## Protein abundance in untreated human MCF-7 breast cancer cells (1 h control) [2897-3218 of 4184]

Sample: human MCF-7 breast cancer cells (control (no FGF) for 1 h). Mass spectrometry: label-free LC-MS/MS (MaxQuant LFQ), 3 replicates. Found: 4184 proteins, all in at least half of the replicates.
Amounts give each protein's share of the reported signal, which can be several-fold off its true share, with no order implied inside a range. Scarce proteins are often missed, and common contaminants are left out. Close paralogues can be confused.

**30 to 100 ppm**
Gene,Protein name
AACS,Acetoacetyl-CoA synthetase
AAGAB,Alpha- and gamma-adaptin-binding protein p34
AAMDC,Mth938 domain-containing protein
AAR2,Protein AAR2 homolog
AARS2,"Alanine--tRNA ligase, mitochondrial"
AARSD1,Alanyl-tRNA editing protein Aarsd1
AASDHPPT,L-aminoadipate-semialdehyde dehydrogenase-phosphopantetheinyl transferase
ACBD7,Acyl-CoA-binding domain-containing protein 7
ADAM10,Disintegrin and metalloproteinase domain-containing protein 10
ADPRS,ADP-ribosylhydrolase ARH3
AKT2,RAC-beta serine/threonine-protein kinase
ALKBH4,Alpha-ketoglutarate-dependent dioxygenase alkB homolog 4
ANKFY1,Rabankyrin-5
AP2A2,AP-2 complex subunit alpha-2
APPL1,DCC-interacting protein 13-alpha
ARFGEF2,Brefeldin A-inhibited guanine nucleotide-exchange protein 2
ARHGAP17,Rho GTPase-activating protein 17
ARHGAP35,Rho GTPase-activating protein 35
ARHGEF7,Rho guanine nucleotide exchange factor 7
ARL6IP5,PRA1 family protein 3
ASDURF,ASNSD1 upstream open reading frame protein
ATP6AP1,V-type proton ATPase subunit S1
ATP6V0A1,V-type proton ATPase 116 kDa subunit a 1
ATP8B1,Phospholipid-transporting ATPase IC
ATPAF2,ATP synthase mitochondrial F1 complex assembly factor 2
ATXN3,Ataxin-3
AVL9,Late secretory pathway protein AVL9 homolog
BABAM1,BRISC and BRCA1-A complex member 1
BAG2,BAG family molecular chaperone regulator 2
BCL2,Apoptosis regulator Bcl-2
BCL9L,B-cell CLL/lymphoma 9-like protein
BPHL,Serine hydrolase BPHL
BPNT2,"Golgi-resident adenosine 3',5'-bisphosphate 3'-phosphatase"
BPTF,Nucleosome-remodeling factor subunit BPTF
BRCC3,Lys-63-specific deubiquitinase BRCC36
BUD23,18S rRNA (guanine-N(7))-methyltransferase
C15orf40,UPF0235 protein C15orf40
C2CD5,C2 domain-containing protein 5
C2orf49,Ashwin
C5orf22,UPF0489 protein C5orf22
CAMSAP3,Calmodulin-regulated spectrin-associated protein 3
CARS1,"Cysteine--tRNA ligase, cytoplasmic"
CASP7,Caspase-7
CCDC22,Coiled-coil domain-containing protein 22
CCDC25,Coiled-coil domain-containing protein 25
CCDC51,Mitochondrial potassium channel
CCDC86,Coiled-coil domain-containing protein 86
CCND1,G1/S-specific cyclin-D1
CCNT1,Cyclin-T1
CDC40,Pre-mRNA-processing factor 17
CDC42SE2,CDC42 small effector protein 2
CDK2,Cyclin-dependent kinase 2
CDK9,Cyclin-dependent kinase 9
CDYL,Chromodomain Y-like protein
CHAC2,Glutathione-specific gamma-glutamylcyclotransferase 2
CHD3,Chromodomain-helicase-DNA-binding protein 3
CHP1,Calcineurin B homologous protein 1
CIP2A,Protein CIP2A
CLCC1,Chloride channel CLIC-like protein 1
CNNM4,Metal transporter CNNM4
COG3,Conserved oligomeric Golgi complex subunit 3
COG5,Conserved oligomeric Golgi complex subunit 5
COMMD2,COMM domain-containing protein 2
COQ7,"NADPH-dependent 3-demethoxyubiquinone 3-hydroxylase, mitochondrial"
CORO7,Coronin-7
CRYL1,Lambda-crystallin homolog
CTCF,Transcriptional repressor CTCF
CTR9,RNA polymerase-associated protein CTR9 homolog
CUSTOS,Protein CUSTOS
DCAF1,DDB1- and CUL4-associated factor 1
DCAF8,DDB1- and CUL4-associated factor 8
DDX19B,ATP-dependent RNA helicase DDX19B
DDX50,ATP-dependent RNA helicase DDX50
DECR2,"Peroxisomal 2,4-dienoyl-CoA reductase [(3E)-enoyl-CoA-producing]"
DHRS7,Dehydrogenase/reductase SDR family member 7
DHRS7B,Dehydrogenase/reductase SDR family member 7B
DHX16,Pre-mRNA-splicing factor ATP-dependent RNA helicase DHX16
DHX29,ATP-dependent RNA helicase DHX29
DHX30,ATP-dependent RNA helicase DHX30
DIDO1,Death-inducer obliterator 1
DIS3,Exosome complex exonuclease RRP44
DLGAP4,Disks large-associated protein 4
DNAJB6,DnaJ homolog subfamily B member 6
DNAJC13,DnaJ homolog subfamily C member 13
DPP9,Dipeptidyl peptidase 9
DSCC1,Sister chromatid cohesion protein DCC1
DST,Dystonin
DTD2,D-aminoacyl-tRNA deacylase 2
DUS2,tRNA-dihydrouridine(20) synthase [NAD(P)+]-like
DUSP3,Dual specificity protein phosphatase 3
ECSIT,"Evolutionarily conserved signaling intermediate in Toll pathway, mitochondrial"
EEF2K,Eukaryotic elongation factor 2 kinase
EFHD2,EF-hand domain-containing protein D2
EIF1AD,Probable RNA-binding protein EIF1AD
EIF1B,Eukaryotic translation initiation factor 1b
EIF2B4,Translation initiation factor eIF2B subunit delta
EIF2D,Eukaryotic translation initiation factor 2D
EMC3,ER membrane protein complex subunit 3
EMC6,ER membrane protein complex subunit 6
EML2,Echinoderm microtubule-associated protein-like 2
EXD2,Exonuclease 3'-5' domain-containing protein 2
FADD,FAS-associated death domain protein
FAM114A2,Protein FAM114A2
FITM2,Acyl-coenzyme A diphosphatase FITM2
FMR1,Fragile X messenger ribonucleoprotein 1
FRG1,Protein FRG1
FTH1,Ferritin heavy chain
GALK2,N-acetylgalactosamine kinase
GBF1,Golgi-specific brefeldin A-resistance guanine nucleotide exchange factor 1
GGA2,ADP-ribosylation factor-binding protein GGA2
GGPS1,Geranylgeranyl pyrophosphate synthase
GLS,"Glutaminase kidney isoform, mitochondrial"
GOSR2,Golgi SNAP receptor complex member 2
GSE1,Genetic suppressor element 1
GTF2E1,General transcription factor IIE subunit 1
GTF3C3,General transcription factor 3C polypeptide 3
HACL1,2-hydroxyacyl-CoA lyase 1
HBS1L,HBS1-like protein
HELLS,Lymphoid-specific helicase
HIRIP3,HIRA-interacting protein 3
HLA-A,"HLA class I histocompatibility antigen, A alpha chain"
HLA-C,"HLA class I histocompatibility antigen, C alpha chain"
HLTF,Helicase-like transcription factor
HMG20A,High mobility group protein 20A
HOOK2,Protein Hook homolog 2
HSCB,Iron-sulfur cluster co-chaperone protein HscB
IGFBP5,Insulin-like growth factor-binding protein 5
IMP3,U3 small nucleolar ribonucleoprotein protein IMP3
IPO11,Importin-11
IRGQ,Immunity-related GTPase family Q protein
ISY1,Pre-mRNA-splicing factor ISY1 homolog
KAT7,Histone acetyltransferase KAT7
KEAP1,Kelch-like ECH-associated protein 1
KIAA1143,Uncharacterized protein KIAA1143
KIF2A,Kinesin-like protein KIF2A
KLHDC4,Kelch domain-containing protein 4
LAMTOR2,Ragulator complex protein LAMTOR2
LIPA,Lysosomal acid lipase/cholesteryl ester hydrolase
LLGL2,LLGL scribble cell polarity complex component 2
LRSAM1,E3 ubiquitin-protein ligase LRSAM1
LSM14B,Protein LSM14 homolog B
LSR,Lipolysis-stimulated lipoprotein receptor
MAN2A1,Alpha-mannosidase 2
MAP7,Ensconsin
MARCHF5,E3 ubiquitin-protein ligase MARCHF5
MARK2,Serine/threonine-protein kinase MARK2
MBD1,Methyl-CpG-binding domain protein 1
MBD3,Methyl-CpG-binding domain protein 3
MCAT,"Malonyl-CoA-acyl carrier protein transacylase, mitochondrial"
MCRIP2,MAPK regulated corepressor interacting protein 2
MDN1,Midasin
MECR,"Enoyl-[acyl-carrier-protein] reductase, mitochondrial"
MFF,Mitochondrial fission factor
MIA2,Melanoma inhibitory activity protein 2
MLPH,Melanophilin
MLYCD,"Malonyl-CoA decarboxylase, mitochondrial"
MOCS2,Molybdopterin synthase catalytic subunit
MOCS3,Adenylyltransferase and sulfurtransferase MOCS3
MORF4L1,Mortality factor 4-like protein 1
MPC2,Mitochondrial pyruvate carrier 2
MPG,DNA-3-methyladenine glycosylase
MPHOSPH6,M-phase phosphoprotein 6
MPP7,MAGUK p55 subfamily member 7
MRPL15,Large ribosomal subunit protein uL15m
MRPL16,Large ribosomal subunit protein uL16m
MRPL27,Large ribosomal subunit protein bL27m
MRPL28,Large ribosomal subunit protein bL28m
MRPL52,Large ribosomal subunit protein mL52
MRPS10,Small ribosomal subunit protein uS10m
MRPS15,Small ribosomal subunit protein uS15m
MRPS33,Small ribosomal subunit protein mS33
MRPS9,Small ribosomal subunit protein uS9m
MSRB2,"Methionine-R-sulfoxide reductase B2, mitochondrial"
MTCH1,Mitochondrial carrier homolog 1
MTHFD1L,"Monofunctional C1-tetrahydrofolate synthase, mitochondrial"
NAA35,"N-alpha-acetyltransferase 35, NatC auxiliary subunit"
NADSYN1,Glutamine-dependent NAD(+) synthetase
NAGLU,Alpha-N-acetylglucosaminidase
NCEH1,Neutral cholesterol ester hydrolase 1
NDRG1,Protein NDRG1
NDUFAF4,NADH dehydrogenase [ubiquinone] 1 alpha subcomplex assembly factor 4
NECAP2,Adaptin ear-binding coat-associated protein 2
NECTIN2,Nectin-2
NEMF,Ribosome quality control complex subunit NEMF
NFATC2IP,NFATC2-interacting protein
NFKBIA,NF-kappa-B inhibitor alpha
NFU1,"NFU1 iron-sulfur cluster scaffold homolog, mitochondrial"
NLE1,Notchless protein homolog 1
NOC4L,Nucleolar complex protein 4 homolog
NOL10,Nucleolar protein 10
NOL7,U3 small nucleolar RNA-associated protein NOL7
NOP14,Nucleolar protein 14
NPC2,NPC intracellular cholesterol transporter 2
NUDT3,Diphosphoinositol polyphosphate phosphohydrolase 1
NUDT8,Mitochondrial coenzyme A diphosphatase NUDT8
NUP160,Nuclear pore complex protein Nup160
NUP58,Nucleoporin p58/p45
ODR4,Protein odr-4 homolog
OGA,Protein O-GlcNAcase
OGFOD1,Prolyl 3-hydroxylase OGFOD1
OXR1,Oxidation resistance protein 1
PACSIN1,Protein kinase C and casein kinase substrate in neurons protein 1
PAPSS2,Bifunctional 3'-phosphoadenosine 5'-phosphosulfate synthase 2
PCCB,"Propionyl-CoA carboxylase beta chain, mitochondrial"
PCIF1,mRNA (2'-O-methyladenosine-N(6)-)-methyltransferase
PDCL,Phosducin-like protein
PDLIM7,PDZ and LIM domain protein 7
PGM1,Phosphoglucomutase-1
PHC3,Polyhomeotic-like protein 3
PHF6,PHD finger protein 6
PIEZO1,Piezo-type mechanosensitive ion channel component 1
PIGO,"GPI ethanolamine phosphate transferase 3, catalytic subunit"
PIGS,GPI-anchor transamidase component PIGS
PIGT,GPI-anchor transamidase component PIGT
PKN1,Serine/threonine-protein kinase N1
PKN2,Serine/threonine-protein kinase N2
PLBD2,Putative phospholipase B-like 2
PLCB3,"1-phosphatidylinositol 4,5-bisphosphate phosphodiesterase beta-3"
PMF1,Polyamine-modulated factor 1
POLA2,DNA polymerase alpha subunit B
POLR2J/POLR2J2/POLR2J3,DNA-directed RNA polymerase II subunit RPB11-a
POLR3B,DNA-directed RNA polymerase III subunit RPC2
POLR3C,DNA-directed RNA polymerase III subunit RPC3
PPL,Periplakin
PPM1F,Protein phosphatase 1F
PPP1R11,E3 ubiquitin-protein ligase PPP1R11
PRC1,Protein regulator of cytokinesis 1
PREB,Guanine nucleotide-exchange factor SEC12
PRKAA1,5'-AMP-activated protein kinase catalytic subunit alpha-1
PRORP,Mitochondrial ribonuclease P catalytic subunit
PRPF38A,Pre-mRNA-splicing factor 38A
PRSS8,Prostasin
PSMG3,Proteasome assembly chaperone 3
PUDP,Pseudouridine-5'-phosphatase
PUM3,Pumilio homolog 3
QSOX2,Sulfhydryl oxidase 2
RABGAP1,Rab GTPase-activating protein 1
RAP2B,Ras-related protein Rap-2b
RASA1,Ras GTPase-activating protein 1
RBM4B,RNA-binding protein 4B
REL,Proto-oncogene c-Rel
RETREG3,Reticulophagy regulator 3
RFX1,MHC class II regulatory factor RFX1
RIC8A,Chaperone Ric-8A
RIPK1,Receptor-interacting serine/threonine-protein kinase 1
RNASEH2C,Ribonuclease H2 subunit C
RNF213,E3 ubiquitin-protein ligase RNF213
RRP1B,Ribosomal RNA processing protein 1 homolog B
RSRC1,Serine/Arginine-related protein 53
RTKN,Rhotekin
S100A4,Protein S100-A4
SAP130,Histone deacetylase complex subunit SAP130
SCOC,Short coiled-coil protein
SCRN2,Secernin-2
SEMA3C,Semaphorin-3C
SEPHS2,"Selenide, water dikinase 2"
SIRT1,NAD-dependent protein deacetylase sirtuin-1
SKIC2,Superkiller complex protein 2
SKIC3,Superkiller complex protein 3
SLC25A12,"Electrogenic aspartate/glutamate antiporter SLC25A12, mitochondrial"
SLC27A4,Long-chain fatty acid transport protein 4
SLC39A6,Zinc transporter ZIP6
SLC44A1,Choline transporter-like protein 1
SLC4A1AP,Kanadaptin
SMPD4,Sphingomyelin phosphodiesterase 4
SMPDL3B,Acid sphingomyelinase-like phosphodiesterase 3b
SMYD5,Protein-lysine N-trimethyltransferase SMYD5
SPAG9,C-Jun-amino-terminal kinase-interacting protein 4
SPANXA1/SPANXB1/SPANXD/…,Sperm protein associated with the nucleus on the X chromosome A
SRA1,Steroid receptor RNA activator 1
SSNA1,Microtubule nucleation factor SSNA1
STAG1,Cohesin subunit SA-1
STK24,Serine/threonine-protein kinase 24
STX17,Syntaxin-17
SUGP1,SURP and G-patch domain-containing protein 1
SUPV3L1,"ATP-dependent RNA helicase SUPV3L1, mitochondrial"
TAPBP,Tapasin
TBC1D10B,TBC1 domain family member 10B
TBC1D24,TBC1 domain family member 24
TBC1D9B,TBC1 domain family member 9B
TCAF1,TRPM8 channel-associated factor 1
TDG,G/T mismatch-specific thymine DNA glycosylase
TDRKH,Tudor and KH domain-containing protein
THOC6,THO complex subunit 6
THYN1,Thymocyte nuclear protein 1
TIMM23/TIMM23B,Mitochondrial import inner membrane translocase subunit Tim23
TIMMDC1,"Complex I assembly factor TIMMDC1, mitochondrial"
TMED8,Protein TMED8
TMUB1,Transmembrane and ubiquitin-like domain-containing protein 1
TOM1,Target of Myb1 membrane trafficking protein
TOM1L1,TOM1-like protein 1
TOR3A,Torsin-3A
TOX4,TOX high mobility group box family member 4
TPM1,Tropomyosin alpha-1 chain
TPMT,Thiopurine S-methyltransferase
TPX2,Targeting protein for Xklp2
TRAPPC6A,Trafficking protein particle complex subunit 6A
TRIM16,Tripartite motif-containing protein 16
TRMT1L,tRNA (guanine(27)-N(2))-dimethyltransferase
TSEN34,tRNA-splicing endonuclease subunit Sen34
TSR1,Pre-rRNA-processing protein TSR1 homolog
TTC17,Tetratricopeptide repeat protein 17
TUBB2B,Tubulin beta-2B chain
TXLNG,Gamma-taxilin
URI1,Unconventional prefoldin RPB5 interactor 1
USP34,Ubiquitin carboxyl-terminal hydrolase 34
UTP6,U3 small nucleolar RNA-associated protein 6 homolog
WAC,WW domain-containing adapter protein with coiled-coil
WAPL,Wings apart-like protein homolog
WASF2,Actin-binding protein WASF2
WASHC5,WASH complex subunit 5
WDR3,WD repeat-containing protein 3
WDR36,WD repeat-containing protein 36
WNK1,Serine/threonine-protein kinase WNK1
WTAP,Pre-mRNA-splicing regulator WTAP
XAB2,Pre-mRNA-splicing factor SYF1
XRCC4,DNA repair protein XRCC4
ZFAND6,AN1-type zinc finger protein 6
ZHX2,Zinc fingers and homeoboxes protein 2
ZNF593,Zinc finger protein 593
ZNF598,E3 ubiquitin-protein ligase ZNF598
ZW10,Centromere/kinetochore protein zw10 homolog